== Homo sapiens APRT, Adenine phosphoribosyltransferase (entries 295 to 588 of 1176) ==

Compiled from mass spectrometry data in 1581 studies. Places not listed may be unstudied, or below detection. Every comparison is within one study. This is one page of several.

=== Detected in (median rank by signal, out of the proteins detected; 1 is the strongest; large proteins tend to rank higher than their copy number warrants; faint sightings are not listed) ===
- thymus	rank 500 of 3100 (1 study)
- KURAMOCHI cells	rank 650 of 5100 (1 study)
- UMRC-2 cells	rank 450 of 2400 (1 study)
- RCC4 cells	rank 730 of 6300 (1 study)
- meningioma	rank 370 of 1600 (2 studies, 350 to 380)
- umbilical vein endothelial cells	rank 590 of 4100 (6 studies, 310 to 770)
- Ewing sarcoma xenograft tumors (Homo sapiens with Mus musculus)	rank 690 of 5600 (1 study)
- platelets	rank 510 of 3100 (7 studies, 190 to 920)
- T24 cells	rank 610 of 4400 (4 studies, 230 to 1200)
- LM3 cells	rank 670 of 5300 (1 study)
- iPSC-derived macrophages	rank 620 of 4500 (4 studies, 530 to 830)
- SK-N-BE(2)-C cells	rank 640 of 4700 (1 study)
- HT-1080 cells	rank 660 of 5000 (5 studies, 510 to 970)
- SIG-M5 cells	rank 710 of 5800 (1 study)
- RERF-LC-KJ cells	rank 530 of 3300 (1 study)
- Tig120 fibroblasts	rank 550 of 3500 (1 study)
- HCC827 cells	rank 630 of 4500 (2 studies, 300 to 950)
- BeWo b30 cells	rank 600 of 4000 (1 study)
- Ramos cells	rank 630 of 4500 (5 studies, 320 to 1000)
- iPSC-derived midbrain dopaminergic neurons	rank 780 of 6800 (2 studies, 370 to 1200)
- HCT116 cells	rank 690 of 5300 (33 studies, middle half 490 to 870)
- HepAD38 cells	rank 630 of 4400 (1 study)
- adipose tissue mast cells	rank 520 of 3000 (1 study)
- BT-20 cells	rank 740 of 6000 (2 studies, 250 to 1200)
- mammary gland	rank 290 of 950 (1 study)
- iPSC-derived cardiomyocytes	rank 740 of 6000 (7 studies, 280 to 2300)
- bone marrow mesenchymal stromal cells	rank 660 of 4800 (2 studies, 360 to 960)
- colon mucosa	rank 590 of 3700 (4 studies, 280 to 770)
- epithelial cells	rank 510 of 2900 (1 study)
- embryonic stem cells	rank 810 of 7100 (6 studies, 390 to 1400)
- HEK293T cells (Homo sapiens with Human immunodeficiency virus 1)	rank 270 of 800 (1 study)
- KGN cells	rank 620 of 4100 (3 studies, 510 to 1300)
- nasal secretions	rank 360 of 1400 (1 study)
- JHOC-5 cells	rank 800 of 6900 (2 studies, 760 to 850)
- SQ20B cells	rank 550 of 3200 (1 study)
- high-grade glioma	rank 570 of 3500 (2 studies, 280 to 860)
- MDA-MB-436 cells	rank 400 of 1600 (1 study)
- adipocytes	rank 600 of 3700 (2 studies, 590 to 610)
- Hs 766T cells	rank 480 of 2400 (2 studies, 480 to 490)
- liver spheroids	rank 600 of 3700 (2 studies, 510 to 700)
- epidermis	rank 450 of 2100 (4 studies, 160 to 740)
- SCC61 cells	rank 570 of 3300 (1 study)
- dermal lymphatic endothelial cells	rank 680 of 4600 (1 study)
- CFPAC-1 cells	rank 470 of 2200 (2 studies, 250 to 680)
- SUP-T1 cells	rank 520 of 2700 (2 studies, 380 to 660)
- monocytes	rank 540 of 2900 (4 studies, 320 to 710)
- KM12 cells	rank 750 of 5500 (2 studies, 260 to 1200)
- pancreatic duct-like organoids	rank 720 of 5200 (2 studies, 660 to 790)
- bone marrow plasma cells	rank 710 of 4900 (2 studies, 560 to 860)
- WM239A cells	rank 860 of 7200 (1 study)
- Panc 10.05 cells	rank 750 of 5500 (1 study)
- SiHa cells	rank 380 of 1400 (1 study)
- olfactory neuroepithelial cells	rank 550 of 2900 (1 study)
- LS1034 cells	rank 910 of 7900 (1 study)
- AML cells	rank 780 of 5800 (4 studies, 260 to 1900)
- dermal fibroblasts	rank 750 of 5300 (10 studies, middle half 610 to 940)
- HMC3 cells	rank 920 of 8100 (2 studies, 630 to 1200)
- lung	rank 600 of 3400 (9 studies, middle half 460 to 750)
- IGROV1 cells	rank 750 of 5200 (1 study)
- WPMY-1 cells	rank 580 of 3100 (1 study)
- 1321N1 cells	rank 1100 of 11000 (1 study)
- low-grade serous ovarian carcinoma cell lines	rank 780 of 5500 (1 study)
- MelJuSo cells	rank 750 of 5000 (2 studies, 280 to 1200)
- 143B cells	rank 710 of 4500 (1 study)
- SK-N-BE(2) cells	rank 860 of 6600 (2 studies, 330 to 1400)
- NIH:OVCAR-3 cells	rank 750 of 4900 (1 study)
- BT12 cells	rank 520 of 2400 (1 study)
- GSC456 glioblastoma stem cells	rank 900 of 7000 (1 study)
- colon submucosa/wall	rank 590 of 3000 (1 study)
- thyroid	rank 470 of 1900 (3 studies, 320 to 820)
- OVCAR-3 cells	rank 920 of 7300 (3 studies, 380 to 2400)
- lymph node	rank 480 of 2000 (1 study)
- RS4;11 cells	rank 820 of 5800 (1 study)
- bile	rank 490 of 2000 (2 studies, 320 to 650)
- HCC38 cells	rank 340 of 960 (1 study)
- keratinocytes	rank 690 of 4100 (6 studies, 340 to 1600)
- urinary bladder	rank 600 of 3100 (2 studies, 550 to 660)
- ACH-3P cells	rank 550 of 2600 (1 study)
- differentiated neurons	rank 620 of 3200 (1 study)
- skin	rank 590 of 2900 (13 studies, middle half 410 to 660)
- Patu-T cells	rank 570 of 2800 (1 study)
- glioblastoma	rank 640 of 3400 (8 studies, middle half 490 to 830)
- semen	rank 390 of 1300 (2 studies, 260 to 530)
- HPDE cells	rank 550 of 2500 (1 study)
- nasal epithelium ALI culture	rank 720 of 4300 (1 study)
- monocyte-derived dendritic cells	rank 500 of 2100 (1 study)
- hepatocyte spheroids	rank 620 of 3200 (3 studies, 240 to 680)
- lung alveoli	rank 450 of 1700 (1 study)
- colon organoids	rank 640 of 3300 (3 studies, 320 to 1000)
- LS174T cells	rank 760 of 4700 (2 studies, 740 to 780)
- Capan-2 cells	rank 540 of 2400 (3 studies, 230 to 740)
- P12-ICHIKAWA cells	rank 640 of 3300 (1 study)
- lens capsule	rank 290 of 680 (2 studies, 220 to 360)
- synovial fibroblasts	rank 710 of 4100 (2 studies, 320 to 1100)
- low-grade serous ovarian cancer cells	rank 640 of 3400 (1 study)
- brain organoids (Homo sapiens with Oropouche virus)	rank 800 of 5200 (1 study)
- endometrial organoids	rank 360 of 1100 (1 study)
- Calu-3 cells	rank 960 of 7400 (2 studies, 180 to 1700)
- osteosarcoma cells	rank 940 of 7100 (1 study)
- A549-ACE2 cells	rank 840 of 5700 (3 studies, 340 to 1000)
- iPSC-derived astrocytes	rank 920 of 6800 (4 studies, 270 to 2400)
- colon	rank 740 of 4300 (8 studies, middle half 680 to 780)
- THP-1 cells (Homo sapiens with Mycobacterium marinum)	rank 620 of 3100 (1 study)
- nasal epithelium ALI culture (Homo sapiens with Severe acute respiratory syndrome coronavirus 2)	rank 730 of 4300 (1 study)
- MIA PaCa-2 cells	rank 800 of 5100 (13 studies, middle half 450 to 1200)
- Caco-2 cells (Homo sapiens with Severe acute respiratory syndrome coronavirus 2)	rank 800 of 5100 (4 studies, 390 to 1200)
- BJ fibroblasts	rank 560 of 2500 (1 study)
- A549-ACE2 cells (Homo sapiens with Severe acute respiratory syndrome-related coronavirus)	rank 850 of 5700 (1 study)
- KMS-34 cells	rank 770 of 4700 (1 study)
- honeycomb cyst airway	rank 670 of 3500 (1 study)
- MM6 cells	rank 870 of 5900 (1 study)
- KG-1a cells	rank 880 of 6000 (1 study)
- blood platelets	rank 570 of 2600 (4 studies, 290 to 1400)
- HGEK-16 gingival keratinocytes (Homo sapiens with Aggregatibacter aphrophilus)	rank 650 of 3300 (1 study)
- adrenal medulla	rank 560 of 2400 (1 study)
- neuroepithelial stem cells	rank 640 of 3200 (1 study)
- U2OS cells	rank 790 of 4800 (20 studies, middle half 580 to 1400)
- intermediate monocytes	rank 730 of 4100 (1 study)
- coronary artery smooth muscle cells	rank 680 of 3600 (2 studies, 650 to 720)
- pancreatic tumor epithelium	rank 640 of 3200 (1 study)
- dermal microvascular endothelial cells	rank 930 of 6700 (2 studies, 240 to 1600)
- neuroblastoma cells	rank 710 of 3800 (1 study)
- KM12L4a cells	rank 860 of 5600 (1 study)
- ACHN cells	rank 670 of 3400 (1 study)
- OVSAHO cells	rank 810 of 5000 (1 study)
- ME-1 cells	rank 870 of 5800 (1 study)
- HGEK-16 gingival keratinocytes (Homo sapiens with Aggregatibacter aphrophilus with Aggregatibacter actinomycetemcomitans)	rank 660 of 3300 (1 study)
- small airway	rank 590 of 2600 (1 study)
- A549-ACE2 cells (Homo sapiens with Severe acute respiratory syndrome coronavirus 2)	rank 870 of 5700 (3 studies, 330 to 900)
- pancreatic stellate cells	rank 610 of 2800 (2 studies, 560 to 660)
- PANC-1 and stellate cell co-culture	rank 540 of 2200 (1 study)
- skull bone marrow	rank 760 of 4300 (1 study)
- neutrophils	rank 620 of 2900 (5 studies, 520 to 1800)
- cardiac organoids	rank 840 of 5200 (2 studies, 800 to 880)
- blood plasma	rank 330 of 800 (2 studies, 230 to 420)
- testicular peritubular cells	rank 590 of 2600 (2 studies, 500 to 680)
- tumor-associated macrophages	rank 800 of 4700 (2 studies, 520 to 1100)
- bone marrow mesenchymal stem cells	rank 740 of 4000 (3 studies, 520 to 1600)
- cerebral organoids	rank 890 of 5700 (8 studies, middle half 750 to 1000)
- adipose-derived stem cells	rank 650 of 3100 (1 study)
- exocrine pancreas parenchyma	rank 580 of 2500 (1 study)
- RMG-1 cells	rank 590 of 2500 (1 study)
- U937 cells	rank 860 of 5400 (6 studies, 490 to 1400)
- sperm	rank 690 of 3300 (8 studies, middle half 560 to 990)
- carotid atherosclerotic plaque	rank 660 of 3000 (2 studies, 510 to 810)
- BT-549 cells	rank 920 of 5900 (4 studies, 510 to 2400)
- mesenchymal stem cells	rank 950 of 6300 (3 studies, 850 to 2100)
- pelvis bone marrow	rank 890 of 5500 (1 study)
- MOLT-16 cells	rank 700 of 3400 (1 study)
- prostate cancer cells	rank 810 of 4500 (4 studies, 340 to 2400)
- kidney tubulointerstitium	rank 990 of 6800 (1 study)
- HaCaT cells	rank 690 of 3200 (8 studies, middle half 490 to 1000)
- Mono-Mac-6 cells	rank 940 of 6000 (1 study)
- RPMI-8226 cells	rank 840 of 4900 (3 studies, 540 to 890)
- left atrium	rank 880 of 5300 (1 study)
- iPSC-derived cardiac cells	rank 1000 of 6800 (1 study)
- osteoblasts	rank 1000 of 7100 (1 study)
- kidney cortex	rank 680 of 3100 (3 studies, 200 to 930)
- tonsil	rank 740 of 3600 (2 studies, 630 to 840)
- kidney	rank 640 of 2700 (10 studies, middle half 430 to 670)
- anus	rank 620 of 2600 (1 study)
- gastric cancer cell lines	rank 1100 of 7500 (1 study)
- SEM cells	rank 1100 of 8100 (1 study)
- low-density neutrophils	rank 700 of 3200 (1 study)
- HGEK-16 gingival keratinocytes	rank 680 of 3100 (1 study)
- embryo	rank 430 of 1200 (1 study)
- MSTO-211H spheroids	rank 240 of 360 (1 study)
- surgical drain fluid	rank 510 of 1700 (1 study)
- DKFZ-BT40 cells	rank 930 of 5600 (1 study)
- kidney tubules	rank 880 of 5000 (1 study)
- skin fibroblasts	rank 760 of 3800 (7 studies, 320 to 1400)
- retinal pigment epithelium	rank 1100 of 7100 (1 study)
- pancreatic tumor stroma	rank 550 of 1900 (1 study)
- A549 cells (Homo sapiens with Human adenovirus C serotype 5)	rank 940 of 5600 (1 study)
- LN-18 cells	rank 600 of 2300 (1 study)
- breast	rank 600 of 2300 (6 studies, 340 to 1100)
- LNCaP-abl cells	rank 540 of 1900 (1 study)
- MDA-MB-468 cells	rank 940 of 5600 (5 studies, 430 to 1100)
- Ewing sarcoma cells	rank 1100 of 7300 (1 study)
- skin dermal-epidermal junction	rank 380 of 920 (1 study)
- Huh7 cells	rank 1100 of 7000 (12 studies, middle half 640 to 1600)
- colorectal cancer organoids	rank 870 of 4600 (4 studies, 280 to 1700)
- CCRF-CEM cells	rank 770 of 3600 (1 study)
- glomeruli	rank 510 of 1600 (3 studies, 190 to 820)
- ABC-1 cells	rank 740 of 3300 (1 study)
- KG-1 cells	rank 1000 of 6000 (1 study)
- teratoma	rank 750 of 3400 (1 study)
- BJ-5ta cells	rank 1000 of 6400 (1 study)
- SNU-423 cells	rank 1100 of 6600 (1 study)
- PEER cells	rank 750 of 3400 (1 study)
- bronchoalveolar lavage fluid	rank 740 of 3300 (2 studies, 430 to 1100)
- H226 cells	rank 730 of 3100 (1 study)
- sputum	rank 560 of 1800 (3 studies, 510 to 810)
- giant cell tumor of bone cells	rank 1100 of 7000 (1 study)
- A-498 cells	rank 950 of 5300 (2 studies, 560 to 1300)
- thrombus	rank 550 of 1800 (2 studies, 280 to 810)
- Caki-2 cells	rank 600 of 2100 (2 studies, 310 to 880)
- H1975 cells	rank 720 of 3000 (1 study)
- HL-60 cells	rank 890 of 4600 (6 studies, 420 to 2600)
- ascending colon	rank 620 of 2300 (1 study)
- stem cell-derived islets	rank 900 of 4700 (1 study)
- LN-229 cells	rank 700 of 2900 (1 study)
- UT-7 cells	rank 1000 of 5900 (1 study)
- iPSC-derived microglia	rank 910 of 4800 (4 studies, 270 to 1200)
- lung airway cells	rank 510 of 1500 (1 study)
- A549-hACE2 cells	rank 1100 of 6700 (1 study)
- endothelial cells	rank 680 of 2700 (2 studies, 450 to 920)
- OE33 cells	rank 900 of 4600 (2 studies, 810 to 990)
- granulosa cells	rank 840 of 4000 (4 studies, 430 to 1200)
- A549-hACE2 cells (Homo sapiens with Severe acute respiratory syndrome coronavirus 2)	rank 1100 of 6700 (1 study)
- uterine fluid	rank 660 of 2400 (1 study)
- epithelium overlying fibroblastic foci	rank 670 of 2500 (1 study)
- U251 cells	rank 990 of 5400 (3 studies, 600 to 1400)
- H1688 cells	rank 630 of 2200 (1 study)
- ECRF24 cells	rank 780 of 3300 (1 study)
- cartilage chondrocytes	rank 750 of 3100 (1 study)
- NCI-H838 cells	rank 760 of 3100 (1 study)
- PC-3 and PC-3M cells	rank 690 of 2600 (1 study)
- LPS141 cells	rank 1100 of 6600 (1 study)
- 2102Ep cells	rank 760 of 3200 (1 study)
- 92-1 cells	rank 740 of 2900 (1 study)
- head and neck squamous cell carcinoma tumor	rank 1300 of 9200 (1 study)
- NCI-H1975 cells	rank 1000 of 5500 (2 studies, 440 to 1600)
- MCF7 and T47D cells	rank 1200 of 7400 (1 study)
- pancreatic neuroendocrine neoplasm	rank 1100 of 7000 (1 study)
- subcutaneous adipose tissue	rank 760 of 3100 (4 studies, 290 to 920)
- limbal epithelial stem cells	rank 880 of 4100 (1 study)
- brainstem organoids	rank 750 of 3000 (1 study)
- maternal-fetal contact region	rank 480 of 1200 (1 study)
- HGEK-16 gingival keratinocytes (Homo sapiens with Aggregatibacter actinomycetemcomitans)	rank 790 of 3300 (1 study)
- pancreatic stroma	rank 620 of 2000 (1 study)
- RD cells	rank 1200 of 7700 (2 studies, 500 to 1900)
- iPSC-derived podocytes	rank 800 of 3400 (1 study)
- SK-MEL-28 cells	rank 1200 of 7000 (2 studies, 990 to 1300)
- HPB-ALL cells	rank 780 of 3200 (1 study)
- transplanted colon organoids	rank 940 of 4700 (1 study)
- sural nerve	rank 420 of 920 (1 study)
- LS180 cells	rank 1400 of 11000 (1 study)
- internal thoracic artery endothelial cells	rank 760 of 3000 (1 study)
- tumor pericytes	rank 1000 of 5600 (1 study)
- Hep3B2.1-7 cells	rank 1100 of 6600 (1 study)
- N/TERT keratinocytes	rank 950 of 4700 (1 study)
- myospheres	rank 690 of 2500 (1 study)
- meninges	rank 730 of 2800 (2 studies, 560 to 910)
- 786-O cells	rank 610 of 1900 (2 studies, 290 to 920)
- BT40 cells	rank 950 of 4600 (1 study)
- gastric tumor tissue immune cells	rank 560 of 1600 (1 study)
- paraganglioma	rank 820 of 3500 (1 study)
- WI-38 cells	rank 700 of 2500 (1 study)
- telencephalic organoids	rank 1100 of 5900 (1 study)
- SUIT-2 cells	rank 670 of 2300 (2 studies, 490 to 860)
- patient-derived glioblastoma cells	rank 900 of 4100 (1 study)
- femoral artery	rank 850 of 3600 (1 study)
- cardiac fibroblasts	rank 810 of 3200 (2 studies, 680 to 940)
- infrarenal aorta	rank 690 of 2300 (1 study)
- white blood cells	rank 660 of 2100 (2 studies, 210 to 1100)
- dental pulp stem cells	rank 950 of 4400 (1 study)
- KARPAS-45 cells	rank 830 of 3400 (1 study)
- valve interstitial cells	rank 1300 of 7600 (1 study)
- upper respiratory tract swabs (Homo sapiens with Severe acute respiratory syndrome coronavirus 2)	rank 500 of 1200 (1 study)
- RPE1 cells	rank 800 of 3000 (5 studies, 370 to 1400)
- Burkitt lymphoma tumor	rank 1000 of 4900 (1 study)
- lentoid bodies	rank 1400 of 8700 (1 study)
- bone marrow stromal cells	rank 780 of 2800 (2 studies, 680 to 870)
- HSB-2 cells	rank 840 of 3300 (1 study)
- HMEC-1 cells	rank 850 of 3300 (1 study)
- NCI-H1650 cells	rank 850 of 3300 (1 study)
- ovary	rank 880 of 3600 (2 studies, 740 to 1000)
- RPTEC/TERT1 cells	rank 850 of 3300 (2 studies, 810 to 890)
- KYSE-270 cells	rank 1300 of 8300 (1 study)
- DKFZ-BT66 cells	rank 1100 of 5700 (1 study)
- AGS cells	rank 1100 of 5300 (3 studies, 540 to 1900)
- Huh7 cells (Homo sapiens with Zika virus)	rank 640 of 1800 (1 study)
- cerebellar cortex	rank 580 of 1500 (1 study)
- Hs68 cells	rank 510 of 1200 (1 study)
- U1 cells (Homo sapiens with Human immunodeficiency virus 1)	rank 1200 of 6400 (1 study)
- Huh7 cells (Homo sapiens with SARS coronavirus)	rank 1200 of 6500 (1 study)
- esophagus	rank 880 of 3400 (5 studies, 340 to 2000)
- podocytes	rank 750 of 2400 (1 study)
- sonicate fluid	rank 660 of 1900 (2 studies, 500 to 820)
- SNU-387 cells	rank 1200 of 6300 (2 studies, 450 to 2000)
- saliva	rank 420 of 760 (4 studies, 280 to 680)
- esophageal epithelium	rank 760 of 2500 (1 study)
- heart left ventricle	rank 1100 of 5500 (3 studies, 990 to 1400)
- fibroblastic foci	rank 690 of 2000 (2 studies, 460 to 910)
- arterial media	rank 400 of 670 (1 study)
- occipital artery	rank 1000 of 4200 (1 study)
- OSU-CLL cells	rank 450 of 840 (1 study)
- cancer cell lines	rank 1300 of 6900 (2 studies, 1100 to 1500)
- amnion	rank 710 of 2100 (1 study)
- A549 cells (Homo sapiens with Severe acute respiratory syndrome coronavirus 2)	rank 1000 of 4100 (4 studies, 540 to 1600)
- left ventricle myocardium	rank 810 of 2700 (3 studies, 450 to 1200)
- BLM cells	rank 1400 of 7700 (1 study)
- HBEC3-KT cells	rank 1100 of 4600 (1 study)